## ZMO0231 Uncharacterized protein, Zymomonas mobilis

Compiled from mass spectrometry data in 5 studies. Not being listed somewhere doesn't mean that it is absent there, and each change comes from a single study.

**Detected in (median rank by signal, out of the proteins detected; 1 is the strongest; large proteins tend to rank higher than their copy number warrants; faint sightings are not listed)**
- cultured cells — rank 920 of 1600 (3 studies, 920 to 940)

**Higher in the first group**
- oxygen exposure for 30 min vs anaerobic time zero, in Zymomonas mobilis ZM4 cultures in minimal glucose medium: 1.6x (n=3)
- oxygen exposure for 60 min vs anaerobic time zero, in Zymomonas mobilis ZM4 cultures in minimal glucose medium: 1.5x (n=3)
- ammonium-limited shift to N2 fixation (2 h) vs ammonium-replete control at 2 h, in anaerobic minimal-medium cultures of Zymomonas mobilis ZM4 grown on glucose: 1.9x (n=2)
- 100% hydrolysate vs minimal medium, in Zymomonas mobilis ZM4 cultures grown anaerobically: 2.1x (n=3)

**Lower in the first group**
- aerobic vs anaerobic growth, rich medium, stationary phase, in Zymomonas mobilis ZM4 cells grown in rich medium with glucose: 1.5x (n=3)